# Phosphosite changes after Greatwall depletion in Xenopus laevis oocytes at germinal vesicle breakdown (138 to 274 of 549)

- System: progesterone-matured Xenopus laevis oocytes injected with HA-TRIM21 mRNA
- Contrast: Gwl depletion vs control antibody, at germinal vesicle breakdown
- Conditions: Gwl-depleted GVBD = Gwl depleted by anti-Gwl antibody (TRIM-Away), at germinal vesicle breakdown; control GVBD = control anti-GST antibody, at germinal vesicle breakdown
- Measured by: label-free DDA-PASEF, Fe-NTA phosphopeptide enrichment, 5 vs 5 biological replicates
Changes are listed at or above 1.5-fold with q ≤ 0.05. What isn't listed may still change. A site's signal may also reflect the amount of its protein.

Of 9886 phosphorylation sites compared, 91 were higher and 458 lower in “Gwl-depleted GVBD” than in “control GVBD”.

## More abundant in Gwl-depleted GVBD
- XELAEV_18017584mg S518 RNA polymerase II-associated protein 3 [A0A974HSJ7]; 5.5×, 5/5 agree
- mtdh.L S442 Protein LYRIC isoform X2 [A0A8J0VPF3]; 5.5×, 5/5 agree
- nolc1.L S430 Nucleolar and coiled-body phosphoprotein 1 L homeolog [Q91803]; 5.3×, 5/5 agree
- larp7.L S277 La-related protein 7 [A0A1L8HUU4]; 5.3×, 5/5 agree
- heatr6.S S210 HEAT repeat-containing protein 6 [A0A8J1MC19]; 5.1×, 5/5 agree
- slain2l.L S397 SLAIN motif-containing protein-like isoform X2 [A0A1L8F7T0]; 5.1×, 5/5 agree
- cnot4.L T434 CCR4-NOT transcription complex subunit 4-like isoform X8 [A0A8J1MK91]; 4.9×, 5/5 agree
- sec14l1.L T200 MGC80554 protein [Q6GPB3]; 4.8×, 5/5 agree
- XELAEV_18017894mg S228 Transmembrane protein 209 [A0A974DBZ7]; 4.8×, 5/5 agree
- rps6.S S240 40S ribosomal protein S6 [A0A974DTQ5]; 4.8×, 5/5 agree
- ranbp2.L S2140 Nuclear pore complex protein Nup153 [A0A974DNL8]; 4.6×, 5/5 agree
- haus6.L S895 HAUS augmin like complex subunit 6 L homeolog [A0JPI0]; 4.5×, 5/5 agree
- XELAEV_18019107mg S627 A-kinase anchor protein 2 C-terminal domain-containing protein [A0A974DGY5]; 4.2×, 5/5 agree
- XELAEV_18006108mg S237 Chromatin assembly factor 1 subunit A [A0A974DZ97]; 4.2×, 5/5 agree
- mre11 T664 Double-strand break repair protein MRE11 [Q9W6K1]; 4×, 5/5 agree
- rps6.S S236 40S ribosomal protein S6 [A0A974DTQ5]; 3.9×, 5/5 agree
- XELAEV_18019107mg S641 A-kinase anchor protein 2 C-terminal domain-containing protein [A0A974DGY5]; 3.8×, 5/5 agree
- pola2.L S141 DNA polymerase alpha subunit B [A0A8J0UTF5]; 3.7×, 5/5 agree
- XELAEV_18031248mg T690 Velo1 protein [A0A974CM99]; 3.6×, 5/5 agree
- gle1.L S67 mRNA export factor GLE1 [A0A8J1LHV5]; 3.5×, 5/5 agree
- rps6.S S235 40S ribosomal protein S6 [A0A974DTQ5]; 3.5×, 5/5 agree
- mtdh.L S412 Protein LYRIC isoform X2 [A0A8J0VPF3]; 3.4×, 5/5 agree
- gtf2f1 S396 General transcription factor IIF subunit 1 [Q04870]; 3.3×, 5/5 agree
- NDKA1 S126 Nucleoside diphosphate kinase A1 [P70010]; 3.1×, 5/5 agree
- ranbp2.S S2064 E3 SUMO-protein ligase RanBP2 [A0A8J0UNV9]; 2.9×, 5/5 agree

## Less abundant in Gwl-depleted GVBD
- anapc1.S S244 Anaphase-promoting complex subunit 1 isoform X2 [A0A8J0VEN0]; 22×, 2/2 agree
- map2k6.L S27 mitogen-activated protein kinase kinase [Q6PF61]; 22×, 5/5 agree
- XELAEV_18026530mg S723 polynucleotide adenylyltransferase [A0A974CWB1]; 21×, 2/2 agree
- eif4b.S S217 Eukaryotic translation initiation factor 4B [A0A8J0ULY7]; 21×, 5/5 agree
- zc3h7a.L T149 Zc3hdc7-prov protein [Q6DDZ7]; 21×, 5/5 agree
- XELAEV_18039705mg T370 Tectonin beta-propeller repeat-containing protein 2 [A0A974C965]; 21×, 5/5 agree
- nup153.S S363 Nuclear pore complex protein Nup153-like [A0A1L8FSD4]; 21×, 5/5 agree
- XELAEV_18038773mg S356 RING-type domain-containing protein [A0A974H7L7]; 21×, 5/5 agree
- nup155.L S743 Nuclear pore complex protein Nup155 [A0A974I5W8]; 21×, 5/5 agree
- XELAEV_18021376mg S302 ADF-H domain-containing protein [A0A974HRL8]; 20×, 5/5 agree
- XELAEV_18039747mg Y6 Apoptosis regulatory protein Siva [A0A974H8M9]; 20×, 5/5 agree
- siva1.S S109 Uncharacterized protein LOC100049128 isoform X3 [A0A8J1LKB6]; 20×, 3/3 agree
- ddx25.L T74 RNA helicase [B1WBD2]; 20×, 4/4 agree
- nup153.L S646 Nuclear pore complex protein Nup153 isoform X1 [A0A8J1KYA8]; 20×, 5/5 agree
- eif4b.L S517 Eukaryotic translation initiation factor 4B isoform X1 [A0A1L8HIK9]; 20×, 4/4 agree
- mcm5-a S548 DNA replication licensing factor mcm5-A [P55862]; 20×, 5/5 agree
- eif4b.S S555 Eukaryotic translation initiation factor 4B [A0A8J0ULY7]; 19×, 5/5 agree
- LOC108710817 S886 Gem-associated protein 5-like isoform X2 [A0A8J1MKI2]; 19×, 5/5 agree
- XELAEV_18039747mg S5 Apoptosis regulatory protein Siva [A0A974H8M9]; 19×, 5/5 agree
- mapk1.L S8 Mitogen-activated protein kinase [Q6DFK6]; 19×, 5/5 agree
- mapk1.L S7 Mitogen-activated protein kinase [Q6DFK6]; 19×, 5/5 agree
- XELAEV_18030757mg S599 Serine/threonine-protein kinase greatwall [A0A974HF09]; 19×, 5/5 agree
- cpsf1.L S426 Cleavage and polyadenylation specificity factor subunit 1 isoform X2 [A0A8J1KZH1]; 19×, 5/5 agree
- lig1.L S50 DNA ligase [A0A974CGF8]; 19×, 5/5 agree
- XELAEV_18018359mg S912 Treslin N-terminal domain-containing protein [A0A974DE32]; 18×, 4/4 agree
- Tpr S2103 Nucleoprotein TPR [A0A345D1N6]; 18×, 5/5 agree
- wdr91.L S319 WD repeat-containing protein 91 [A0A8J1MK80]; 18×, 5/5 agree
- XELAEV_18021376mg S306 ADF-H domain-containing protein [A0A974HRL8]; 18×, 5/5 agree
- ddx25.L S78 RNA helicase [B1WBD2]; 18×, 5/5 agree
- arhgef10.L T841 Rho guanine nucleotide exchange factor 10 isoform X2 [A0A8J0VH08]; 18×, 5/5 agree
- optn.L S192 Optineurin [A0A8J0UG42]; 18×, 5/5 agree
- LOC108719780 S426 Cleavage and polyadenylation specificity factor subunit 1-like isoform X1 [A0A8J1L3D0]; 18×, 5/5 agree
- wdr91.L S318 WD repeat-containing protein 91 [A0A8J1MK80]; 18×, 4/4 agree
- XELAEV_18030757mg S594 Serine/threonine-protein kinase greatwall [A0A974HF09]; 18×, 5/5 agree
- XELAEV_18032172mg S589 Nibrin [A0A974HGH1]; 17×, 5/5 agree
- prrc2c.L S2116 protein PRRC2C isoform X1 [A0A8J0UXG1]; 17×, 5/5 agree
- snd1.L T423 Staphylococcal nuclease domain-containing protein [Q7ZY98]; 17×, 5/5 agree
- eif4b.L T226 Eukaryotic translation initiation factor 4B isoform X1 [A0A1L8HIK9]; 16×, 5/5 agree
- anapc1.S S246 Anaphase-promoting complex subunit 1 isoform X2 [A0A8J0VEN0]; 16×, 4/4 agree
- eif2ak4.L S583 non-specific serine/threonine protein kinase [A0A8J0TLR9]; 16×, 5/5 agree
- XELAEV_18024927mg T372 Ubiquitin carboxyl-terminal hydrolase [A0A974HLF2]; 16×, 5/5 agree
- lima1.L S104 LIM domain and actin binding 1 L homeolog [Q5XH65]; 16×, 3/3 agree
- dbn1.L S296 ADF-H domain-containing protein [A0A974HSH7]; 16×, 5/5 agree
- mylk.L S1222 Myosin light chain kinase, smooth muscle isoform X2 [A0A8J0TX21]; 16×, 5/5 agree
- XELAEV_18021705mg S288 Phosphatidylinositol-4-phosphate 3-kinase [A0A974D1V6]; 16×, 5/5 agree
- eif4b.L S225 Eukaryotic translation initiation factor 4B isoform X1 [A0A1L8HIK9]; 15×, 5/5 agree
- ddi2.L S188 Protein DDI1 homolog 2 isoform X3 [A0A1L8FP79]; 15×, 5/5 agree
- prrc2c.L T2546 protein PRRC2C isoform X1 [A0A8J0UXG1]; 15×, 5/5 agree
- gtf2f1 S390 General transcription factor IIF subunit 1 [Q04870]; 15×, 5/5 agree
- LOC108710817 T759 Gem-associated protein 5-like isoform X2 [A0A8J1MKI2]; 15×, 5/5 agree
- baz1a.L S946 Bromodomain adjacent to zinc finger domain protein 1A isoform X1 [A0A1L8FAQ0]; 15×, 5/5 agree
- trip4.L S143 MGC83197 protein [Q6GQZ5]; 15×, 4/4 agree
- XELAEV_18031091mg S467 Dynein light intermediate chain [A0A974CNJ0]; 15×, 5/5 agree
- ubn2.L S946 Ubinuclein-2 isoform X1 [A0A1L8GNE9]; 15×, 5/5 agree
- tsc2.L S1406 Rap-GAP domain-containing protein [A0A974C0J8]; 15×, 3/3 agree
- siva1.S Y6 Uncharacterized protein LOC100049128 isoform X3 [A0A8J1LKB6]; 15×, 5/5 agree

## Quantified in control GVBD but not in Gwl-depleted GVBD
- ddx20.L S629 RNA helicase [A0A1L8HF67]; 5/5 replicates
- znf638.L T2348 Zinc finger protein 638 isoform X3 [A0A8J1MMB1]; 4/5 replicates
- nelfe.S S49 Negative elongation factor E [A0A974C459]; 5/5 replicates
- XELAEV_18044899mg S223 Ras association (RalGDS/AF-6) and pleckstrin homology domains 1 [A0A974BZN4]; 4/5 replicates
- LOC108712252 S334 Protein mono-ADP-ribosyltransferase PARP12 isoform X1 [A0A8J1MS42]; 5/5 replicates
- nelfa.L T254 MGC85474 protein [Q66IR5]; 5/5 replicates
- cap1.L S251 Adenylyl cyclase-associated protein [A0A974DN04]; 5/5 replicates
- rab11fip5.L S969 Rab11 family-interacting protein 5 [A0A1L8HSQ9]; 4/5 replicates
- pcm-1 S1021 Pcm-1 protein [B7ZSB2]; 5/5 replicates
- Tpr S1680 and/or T1681 Nucleoprotein TPR [A0A345D1N6]; 5/5 replicates
- chd4.L T694 DNA helicase [A0A8J0T5U5]; 5/5 replicates
- nup153.S T1568 Nuclear pore complex protein Nup153-like [A0A1L8FSD4]; 4/5 replicates
- lmo7.S S169 Uncharacterized protein LOC100037140 isoform X3 [A0A8J1MB80]; 4/5 replicates
- XELAEV_18015066mg S994 ARID domain-containing protein [A0A974DHA3]; 5/5 replicates
- XELAEV_18042365mg S225 WH1 domain-containing protein [A0A974H697]; 4/5 replicates
- pkp4.S S105 Plakophilin 4 S homeolog [Q8AXM8]; 5/5 replicates
- pcm-1 S1323 Pcm-1 protein [B7ZSB2]; 5/5 replicates
- pof1b.S S263 POF1B, actin binding protein S homeolog [B1H1Q8]; 4/5 replicates
- nup35.L T288 Nucleoporin NUP53 [Q90XA9]; 5/5 replicates
- cfdp1.L S205 Craniofacial development protein 1 [A0A974D565]; 5/5 replicates
- pcm-1 S809 Pcm-1 protein [B7ZSB2]; 5/5 replicates
- XELAEV_18017699mg S404 RNA helicase [A0A974DBN8]; 5/5 replicates
- AXNR T160 Axin-related protein [Q9PTP2]; 5/5 replicates
- nup153.S T446 Nuclear pore complex protein Nup153-like [A0A1L8FSD4]; 4/5 replicates
- chd8.L T1919 Chromodomain-helicase-DNA-binding protein 8 [A0A1L8I025]; 4/5 replicates
- XELAEV_18041334mg S145 Zinc finger CCCH domain-containing protein 14 [A0A974C1Y0]; 4/5 replicates
- dctd.L S2 dCMP deaminase [Q6NU69]; 4/5 replicates
- erf.L T219 ETS2 repressor factor L homeolog [A0A1L8FN14]; 5/5 replicates
- rif1.S S1235 replication Timing regulatory factor 1 S homeolog isoform X1 [A0A1L8EP28]; 5/5 replicates
- slc4a1ap.S T3 Kanadaptin isoform X2 [A0A8J1KS44]; 4/5 replicates
- XELAEV_18010526mg S221 Hypermethylated in cancer 2 protein [A0A974DVJ2]; 5/5 replicates
- XELAEV_18024927mg S339 Ubiquitin carboxyl-terminal hydrolase [A0A974HLF2]; 5/5 replicates
- rab11fip5.L S751 Rab11 family-interacting protein 5 [A0A1L8HSQ9]; 4/5 replicates
- XELAEV_18006614mg S301 GATA-type domain-containing protein [A0A974E1G0]; 5/5 replicates
- arid1b.L S1684 AT-rich interactive domain-containing protein 1B isoform X4 [A0A8J0VB41]; 5/5 replicates
- rif1.S S1693 replication Timing regulatory factor 1 S homeolog isoform X1 [A0A1L8EP28]; 5/5 replicates
- XELAEV_18039019mg S341 MAP7 domain-containing protein 3 [A0A974C7X1]; 5/5 replicates
- XELAEV_18046656mg S244 Protein NDRG3 [A0A974BU42]; 5/5 replicates
- XELAEV_18037510mg S330 Cyclin-L2 [A0A974CCS4]; 5/5 replicates
- XELAEV_18034128mg S4253 Plectin [A0A974HEP0]; 4/5 replicates
- atg2b.L S1495 Autophagy-related protein 2 homolog B [A0A1L8F9L4]; 5/5 replicates
- XELAEV_18045467mg T448 TNRC6 PABC binding domain-containing protein [A0A974C0G8]; 4/5 replicates
- eif4b.L S363 Eukaryotic translation initiation factor 4B isoform X1 [A0A1L8HIK9]; 4/5 replicates
- camsap3.L S556 CKK domain-containing protein [A0A974HTV6]; 5/5 replicates
- map7d1.S S416 and/or T418 MAP7 domain-containing protein 1 isoform X2 [A0A8J1MDW6]; 5/5 replicates
- XELAEV_18017717mg S519 G2 and S phase-expressed protein 1 N-terminal domain-containing protein [A0A974DBX0]; 5/5 replicates
- brd4-a S314 Bromodomain-containing protein 4A [Q08D75]; 4/5 replicates
- LOC108714442 T438 Tight junction protein ZO-2 isoform X4 [A0A8J0V351]; 5/5 replicates
- tbc1d5.L S567 TBC1 domain family member 5 L homeolog isoform X1 [A0A1L8FW90]; 5/5 replicates
- XELAEV_18012309mg Y481 6-phosphofructo-2-kinase/fructose-2,6-bisphosphatase 2 [A0A974DPP8]; 5/5 replicates
- LOC446951 S631 LOC446951 protein [Q66IN6]; 5/5 replicates
- fkbp15.L S880 peptidylprolyl isomerase [A0A974C5J5]; 5/5 replicates
- XELAEV_18015436mg T500 Nuclear pore complex protein Nup88 [A0A974DIK4]; 5/5 replicates
- zmym2.S S784 4Fe-4S ferredoxin-type domain-containing protein [A0A974DL38]; 5/5 replicates
- A0A1X9RKF2 S1307 Mediator of DNA damage checkpoint protein 1; 4/5 replicates
- LOC108714918 S623 AP-2 complex subunit alpha [A0A8J1KKG1]; 5/5 replicates